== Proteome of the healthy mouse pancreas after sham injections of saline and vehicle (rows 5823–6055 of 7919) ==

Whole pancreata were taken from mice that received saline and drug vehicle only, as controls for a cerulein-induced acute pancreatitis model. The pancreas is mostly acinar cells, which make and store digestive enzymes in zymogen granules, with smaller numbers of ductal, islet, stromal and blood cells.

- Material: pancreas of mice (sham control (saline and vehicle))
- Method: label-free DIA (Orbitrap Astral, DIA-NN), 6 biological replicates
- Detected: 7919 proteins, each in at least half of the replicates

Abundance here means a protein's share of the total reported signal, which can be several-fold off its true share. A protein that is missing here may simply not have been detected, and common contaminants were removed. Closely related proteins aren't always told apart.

5823. B4galt4; 1.5 ppm
5824. Fchsd2; 1.5 ppm
5825. Ppp4r2; 1.5 ppm
5826. Card19; 1.5 ppm
5827. Retreg2; 1.5 ppm
5828. Hsd17b7; 1.5 ppm
5829. Chchd1; 1.5 ppm
5830. Hat1; 1.5 ppm, detected in 5 of 6
5831. Dock8; 1.5 ppm
5832. Syk; 1.5 ppm
5833. Tmem175; 1.5 ppm
5834. Clec16a; 1.5 ppm
5835. Mrs2; 1.5 ppm
5836. B3glct; 1.5 ppm
5837. Nsrp1; 1.5 ppm
5838. Prxl2b; 1.5 ppm
5839. Secisbp2; 1.5 ppm
5840. Fdft1; 1.5 ppm
5841. Nefl; 1.5 ppm, detected in 4 of 6
5842. Fgd4; 1.5 ppm
5843. Pip5k1c; 1.5 ppm
5844. Aars2; 1.5 ppm
5845. Hmg20a; 1.5 ppm
5846. Fads3; 1.5 ppm
5847. Htra1; 1.5 ppm, detected in 5 of 6
5848. Entpd4; 1.5 ppm
5849. Dync2h1; 1.5 ppm
5850. Tbc1d16; 1.5 ppm
5851. Cyth1; 1.5 ppm
5852. Cd302; 1.5 ppm
5853. Bak1; 1.4 ppm
5854. Stk10; 1.4 ppm
5855. C5ar1; 1.4 ppm
5856. Jmjd7; 1.4 ppm
5857. Rfc5; 1.4 ppm
5858. Adat2; 1.4 ppm
5859. Yap1; 1.4 ppm
5860. Rtkn; 1.4 ppm
5861. Fmnl1; 1.4 ppm
5862. Rnf113a2; 1.4 ppm
5863. Khnyn; 1.4 ppm
5864. Gpc4; 1.4 ppm
5865. Rcor3; 1.4 ppm, detected in 5 of 6
5866. Slc35c1; 1.4 ppm
5867. Pptc7; 1.4 ppm
5868. Sgcd; 1.4 ppm
5869. Mcl1; 1.4 ppm
5870. Snx13; 1.4 ppm
5871. Ufsp1; 1.4 ppm
5872. Minpp1; 1.4 ppm
5873. Llgl1; 1.4 ppm
5874. Mef2d; 1.4 ppm
5875. Spty2d1; 1.4 ppm
5876. Cyp2s1; 1.4 ppm
5877. Stab1; 1.4 ppm
5878. Ddx49; 1.4 ppm
5879. Bcl10; 1.4 ppm
5880. Ap1s2; 1.4 ppm, detected in 5 of 6
5881. Tarbp2; 1.4 ppm
5882. Cd300lg; 1.4 ppm
5883. Zdhhc13; 1.4 ppm
5884. Lamb3; 1.4 ppm, detected in 3 of 6
5885. Alkbh7; 1.4 ppm
5886. Gbp9; 1.4 ppm
5887. Itga7; 1.4 ppm
5888. Wdr70; 1.4 ppm
5889. Ccdc85c; 1.4 ppm
5890. Ube3b; 1.4 ppm
5891. Cep135; 1.4 ppm, detected in 5 of 6
5892. Clic5; 1.4 ppm
5893. Prkdc; 1.4 ppm
5894. Tmem129; 1.4 ppm
5895. Dhrsx; 1.4 ppm
5896. Cln3; 1.4 ppm
5897. Kdm5a; 1.4 ppm, detected in 5 of 6
5898. Pdlim3; 1.4 ppm
5899. Sec14l1; 1.4 ppm
5900. Cmip; 1.4 ppm
5901. Desi1; 1.4 ppm, detected in 5 of 6
5902. Cpa5; 1.4 ppm
5903. Ranbp10; 1.4 ppm
5904. Usp45; 1.4 ppm
5905. Kank3; 1.4 ppm
5906. Mfsd8; 1.4 ppm
5907. Trex1; 1.4 ppm, detected in 4 of 6
5908. Dhx35; 1.4 ppm
5909. Rftn1; 1.4 ppm
5910. Tmem50b; 1.4 ppm
5911. Tex30; 1.4 ppm
5912. Bloc1s4; 1.4 ppm
5913. Ptprm; 1.4 ppm
5914. Wdr89; 1.4 ppm
5915. Hal; 1.4 ppm, detected in 3 of 6
5916. Igkv12-44; 1.4 ppm, detected in 5 of 6
5917. Eef1akmt2; 1.4 ppm
5918. N4bp2l1; 1.4 ppm, detected in 5 of 6
5919. Gkap1; 1.4 ppm
5920. Aplp2; 1.3 ppm
5921. Sh3bp1; 1.3 ppm, detected in 5 of 6
5922. Nol9; 1.3 ppm
5923. Dxo; 1.3 ppm
5924. Scgb2b2; 1.3 ppm
5925. Lrmda; 1.3 ppm
5926. Vps13d; 1.3 ppm
5927. Telo2; 1.3 ppm
5928. Map3k20; 1.3 ppm
5929. Med1; 1.3 ppm
5930. Zmiz1; 1.3 ppm
5931. Ear6; 1.3 ppm
5932. Nf2; 1.3 ppm
5933. Lrrk1; 1.3 ppm
5934. Tsen2; 1.3 ppm
5935. Tcaf2; 1.3 ppm
5936. Folr2; 1.3 ppm
5937. Cinp; 1.3 ppm
5938. Dnajc6; 1.3 ppm
5939. Hypk; 1.3 ppm
5940. Slc7a6os; 1.3 ppm
5941. P3h1; 1.3 ppm
5942. Wdr73; 1.3 ppm
5943. Ptpn2; 1.3 ppm
5944. Crocc; 1.3 ppm
5945. Bri3; 1.3 ppm, detected in 5 of 6
5946. Tent5a; 1.3 ppm
5947. Igkv14-111; 1.3 ppm, detected in 5 of 6
5948. Ankrd13a; 1.3 ppm
5949. Ercc4; 1.3 ppm
5950. Lmtk2; 1.3 ppm
5951. Msmo1; 1.3 ppm
5952. Samd4b; 1.3 ppm
5953. Gata4; 1.3 ppm
5954. Tgfb1i1; 1.3 ppm
5955. Sting1; 1.3 ppm
5956. Sharpin; 1.3 ppm
5957. Wwp1; 1.3 ppm
5958. Eif4ebp2; 1.3 ppm, detected in 4 of 6
5959. Uimc1; 1.3 ppm
5960. Spon1; 1.3 ppm
5961. Itga2; 1.3 ppm, detected in 3 of 6
5962. Oas1a; 1.3 ppm
5963. Taf9; 1.3 ppm
5964. Slc12a9; 1.3 ppm
5965. Lcat; 1.3 ppm
5966. Acbd6; 1.3 ppm
5967. Nat9; 1.3 ppm
5968. Epb41l4b; 1.3 ppm
5969. Smim8; 1.3 ppm
5970. Nup62; 1.3 ppm
5971. Tyw3; 1.3 ppm
5972. Fra10ac1; 1.3 ppm
5973. Kctd10; 1.3 ppm
5974. Znf592; 1.3 ppm
5975. Ca8; 1.3 ppm
5976. Shroom1; 1.3 ppm
5977. Eya3; 1.3 ppm
5978. Atp11b; 1.3 ppm
5979. Trmt5; 1.3 ppm
5980. Ccdc88c; 1.3 ppm
5981. Arhgef5; 1.3 ppm
5982. Lrrc41; 1.3 ppm
5983. Scara3; 1.3 ppm, detected in 5 of 6
5984. Prkd2; 1.3 ppm
5985. Pglyrp2; 1.3 ppm
5986. Rmdn2; 1.3 ppm
5987. Irak2; 1.3 ppm, detected in 5 of 6
5988. Mepce; 1.3 ppm
5989. Padi4; 1.3 ppm
5990. Ttc13; 1.3 ppm
5991. Cbl; 1.3 ppm
5992. Epn3; 1.3 ppm
5993. Plxna1; 1.3 ppm
5994. Rasa3; 1.3 ppm
5995. Elmo2; 1.3 ppm
5996. Brd3; 1.3 ppm
5997. Ptpn18; 1.3 ppm
5998. Gmeb2; 1.2 ppm
5999. Xxylt1; 1.2 ppm
6000. FRRS1; 1.2 ppm
6001. Fut1; 1.2 ppm
6002. Zswim8; 1.2 ppm
6003. Ppp4r4; 1.2 ppm
6004. Cfap418; 1.2 ppm
6005. Sparcl1; 1.2 ppm
6006. Gnpat; 1.2 ppm, detected in 5 of 6
6007. Rnpepl1; 1.2 ppm
6008. Aar2; 1.2 ppm
6009. Asap1; 1.2 ppm
6010. F8a1; 1.2 ppm
6011. Agfg2; 1.2 ppm
6012. Sh2b1; 1.2 ppm
6013. Man1b1; 1.2 ppm
6014. Polr3a; 1.2 ppm
6015. Inpp5k; 1.2 ppm
6016. Bcar1; 1.2 ppm
6017. Arb2a; 1.2 ppm
6018. Tox4; 1.2 ppm
6019. Prpf39; 1.2 ppm
6020. Rbm33; 1.2 ppm
6021. Cdk12; 1.2 ppm
6022. Apbb1ip; 1.2 ppm, detected in 5 of 6
6023. Mup21; 1.2 ppm, detected in 5 of 6
6024. Fem1aa; 1.2 ppm
6025. Mical2; 1.2 ppm
6026. Cmss1; 1.2 ppm
6027. Camk2g; 1.2 ppm
6028. Pigq; 1.2 ppm, detected in 5 of 6
6029. Soat2; 1.2 ppm, detected in 5 of 6
6030. Klk1b4; 1.2 ppm
6031. Polr2m; 1.2 ppm
6032. Smim26; 1.2 ppm
6033. Tbc1d22b; 1.2 ppm
6034. Ap4b1; 1.2 ppm
6035. Nf1; 1.2 ppm
6036. Pomt1; 1.2 ppm
6037. Bloc1s6; 1.2 ppm
6038. Mrpl16; 1.2 ppm
6039. Furin; 1.2 ppm
6040. Zc3h13; 1.2 ppm
6041. Glp1r; 1.2 ppm
6042. Jpt1; 1.2 ppm
6043. Abhd4; 1.2 ppm
6044. Cyp2e1; 1.2 ppm, detected in 4 of 6
6045. Chpt1; 1.2 ppm
6046. Anapc5; 1.2 ppm
6047. Mtfp1; 1.2 ppm
6048. Cdc42ep5; 1.2 ppm
6049. Znf787; 1.2 ppm
6050. Vav1; 1.2 ppm, detected in 5 of 6
6051. Sdhaf4; 1.2 ppm
6052. Ankh; 1.2 ppm
6053. Rfc1; 1.2 ppm
6054. Adar; 1.2 ppm
6055. Dcaf1; 1.2 ppm